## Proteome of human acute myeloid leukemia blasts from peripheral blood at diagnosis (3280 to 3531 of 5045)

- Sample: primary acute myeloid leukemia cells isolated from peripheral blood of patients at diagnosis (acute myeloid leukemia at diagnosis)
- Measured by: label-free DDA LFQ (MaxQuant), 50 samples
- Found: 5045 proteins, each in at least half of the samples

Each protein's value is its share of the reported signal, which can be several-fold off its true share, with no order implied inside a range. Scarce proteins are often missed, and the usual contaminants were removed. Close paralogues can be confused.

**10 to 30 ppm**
ABCF2 [Q9UG63]; ACOT7 [O00154]; AGO2 [Q9UKV8]; AKAP8 [O43823]; ANKRD13A [Q8IZ07]; AOAH [P28039]; APLP2 [Q06481]; ARFGAP3 [Q9NP61]; ARID2 [Q68CP9]; ASCC2 [Q9H1I8]; ATL2 [Q8NHH9]; B3GAT3 [O94766]; BRK1 [Q8WUW1]; BUD23 [O43709]; CCDC51 [Q96ER9]; CERS6 [Q6ZMG9]; CLN6 [Q9NWW5]; COQ7 [Q99807]; DDX19B [Q9UMR2]; DEFA1 [P59665]; DMAC2L [Q99766]; DUSP23 [Q9BVJ7]; EED [O75530]; EIF4E2 [O60573]; EPB41L2 [O43491]; EXOC5 [O00471]; F10 [P00742]; FAM91A1 [Q658Y4]; GADD45GIP1 [Q8TAE8]; GLIPR1 [P48060].
GOLIM4 [O00461]; GOLT1B [Q9Y3E0]; GPAT3 [Q53EU6]; GSTZ1 [O43708]; HBS1L [Q9Y450]; HDAC3 [O15379]; HDAC6 [Q9UBN7]; INTS11 [Q5TA45]; INTS6 [Q9UL03]; ITSN2 [Q9NZM3]; KDM2A [Q9Y2K7]; KDSR [Q06136]; LENG8 [Q96PV6]; LTBP1 [Q14766]; LUC7L [Q9NQ29]; MAFG [O15525]; MEAF6 [Q9HAF1]; MIDEAS [Q6PJG2]; MOV10 [Q9HCE1]; MRI1 [Q9BV20]; MRPL17 [Q9NRX2]; MRPS18B [Q9Y676]; MRPS2 [Q9Y399]; MT-ND5 [P03915]; MTIF3 [Q9H2K0]; MYD88 [Q99836]; NAA50 [Q9GZZ1]; NCAPD2 [Q15021]; NOL7 [Q9UMY1]; NTHL1 [P78549].
PADI2 [Q9Y2J8]; PCM1 [Q15154]; PDXDC1 [Q6P996]; PFDN1 [O60925]; PHC2 [Q8IXK0]; PHF3 [Q92576]; PHIP [Q8WWQ0]; PITPNA [Q00169]; PLSCR1 [O15162]; POLR2K [P53803]; PRKCH [P24723]; PSMB5 [P28074]; PTER [Q96BW5]; RABL3 [Q5HYI8]; RAP2C [Q9Y3L5]; RFT1 [Q96AA3]; RFX1 [P22670]; RGPD3 [A6NKT7]; RMDN3 [Q96TC7]; RPTOR [Q8N122]; RSRC2 [Q7L4I2]; SAR1B [Q9Y6B6]; SH3GL1 [Q99961]; SLC30A7 [Q8NEW0]; SLC4A1AP [Q9BWU0]; SPOUT1 [Q5T280]; SRC [P12931]; STK11IP [Q8N1F8]; STXBP5 [Q5T5C0]; SUGP1 [Q8IWZ8].
TGFBRAP1 [Q8WUH2]; TMEM126A [Q9H061]; TMEM192 [Q8IY95]; TPM1 [P09493]; TREX1 [Q9NSU2]; TRIM65 [Q6PJ69]; TRPV2 [Q9Y5S1]; UBXN6 [Q9BZV1]; UHRF2 [Q96PU4]; USP47 [Q96K76]; VCPIP1 [Q96JH7]; VPS41 [P49754]; XRCC4 [Q13426]; ZFP91 [Q96JP5]; ZMYM3 [Q14202]; ZPR1 [O75312].

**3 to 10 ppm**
ABCC1 [P33527]; ACAD8 [Q9UKU7]; ADAM17 [P78536]; AK4 [P27144]; ALKBH5 [Q6P6C2]; APOBEC3G [Q9HC16]; APOO [Q9BUR5]; ARAF [P10398]; ARL2 [P36404]; ARL3 [P36405]; ATP6V0A2 [Q9Y487]; BAG5 [Q9UL15]; BICD2 [Q8TD16]; BMI1 [P35226]; BRD2 [P25440]; BRD9 [Q9H8M2]; BTAF1 [O14981]; CASP2 [P42575]; CBR4 [Q8N4T8].
CCDC97 [Q96F63]; CDK2AP1 [O14519]; CHCHD4 [Q8N4Q1]; CHD3 [Q12873]; CIAO2B [Q9Y3D0]; CIAO3 [Q9H6Q4]; CMC1 [Q7Z7K0]; CNOT11 [Q9UKZ1]; COQ6 [Q9Y2Z9]; CST7 [O76096]; CYRIA [Q9H0Q0]; DCAF13 [Q9NV06]; DDB2 [Q92466]; DDX55 [Q8NHQ9]; DGUOK [Q16854]; DHX29 [Q7Z478]; DNMT3A [Q9Y6K1]; DPM3 [Q9P2X0]; DPP9 [Q86TI2].
FAM76B [Q5HYJ3]; FBXO22 [Q8NEZ5]; FHIP2A [Q5W0V3]; FHL3 [Q13643]; FKBP11 [Q9NYL4]; G6PC3 [Q9BUM1]; GEMIN5 [Q8TEQ6]; GINS3 [Q9BRX5]; GMPPA [Q96IJ6]; GNG10/DNAJC25 [P50151]; GOLGA3 [Q08378]; GOSR1 [O95249]; GP1BB [P13224]; GPALPP1 [Q8IXQ4]; GTF2E2 [P29084]; HARS2 [P49590]; HCCS [P53701]; HGH1 [Q9BTY7]; HOMER3 [Q9NSC5].
HTT [P42858]; IGBP1 [P78318]; IGHG2 [P01859]; IRF5 [Q13568]; JADE2 [Q9NQC1]; JAK1 [P23458]; JAKMIP1 [Q96N16]; KIAA2013 [Q8IYS2]; KYNU [Q16719]; MAIP1 [Q8WWC4]; MBLAC2 [Q68D91]; MBP [P02686]; MED17 [Q9NVC6]; MIER1 [Q8N108]; MMGT1 [Q8N4V1]; MOSPD2 [Q8NHP6]; MRPL22 [Q9NWU5]; MRPL58 [Q14197]; MRRF [Q96E11].
MSI2 [Q96DH6]; MTCH1 [Q9NZJ7]; MTPAP [Q9NVV4]; NDC1 [Q9BTX1]; NDUFAF3 [Q9BU61]; NFYB [P25208]; NIBAN2 [Q96TA1]; NMD3 [Q96D46]; NUDCD2 [Q8WVJ2]; NUDT4 [Q9NZJ9]; OTULINL [Q9NUU6]; PAK1IP1 [Q9NWT1]; PCIF1 [Q9H4Z3]; PDLIM7 [Q9NR12]; PIK3C3 [Q8NEB9]; PLD1 [Q13393]; PLXDC2 [Q6UX71]; PPIL2 [Q13356]; PPP1R2/PPP1R2B [P41236].
PRKAG1 [P54619]; PSTPIP1 [O43586]; PTPN2 [P17706]; PTPRCAP [Q14761]; PWP1 [Q13610]; QTRT1 [Q9BXR0]; RAB24 [Q969Q5]; RBM19 [Q9Y4C8]; RBM33 [Q96EV2]; REL [Q04864]; RETREG2 [Q8NC44]; REXO2 [Q9Y3B8]; RPL36AL [Q969Q0]; RREB1 [Q92766]; RTN4IP1 [Q8WWV3]; RUNX2 [Q13950]; SDF2 [Q99470]; SEC24D [O94855]; SELENBP1 [Q13228].
SLC1A5 [Q15758]; SMAD4 [Q13485]; SMC6 [Q96SB8]; SPART [Q8N0X7]; SPG7 [Q9UQ90]; SPIN1 [Q9Y657]; SSBP2 [P81877]; STX8 [Q9UNK0]; SUZ12 [Q15022]; SYNGR1 [O43759]; SZRD1 [Q7Z422]; TAF6 [P49848]; TAOK1 [Q7L7X3]; TASOR [Q9UK61]; TIMM17B [O60830]; TIMM29 [Q9BSF4]; TIMP1 [P01033]; TKTL1 [P51854]; TMED1 [Q13445].
TOMM5 [Q8N4H5]; TPPP3 [Q9BW30]; TTC9C [Q8N5M4]; TXLNA [P40222]; UBQLN2 [Q9UHD9]; UPP1 [Q16831]; VAMP2 [P63027]; VKORC1L1 [Q8N0U8]; VPS45 [Q9NRW7]; YTHDF3 [Q7Z739]; ZFPL1 [O95159]; ZNF384 [Q8TF68]; ZNF706 [Q9Y5V0].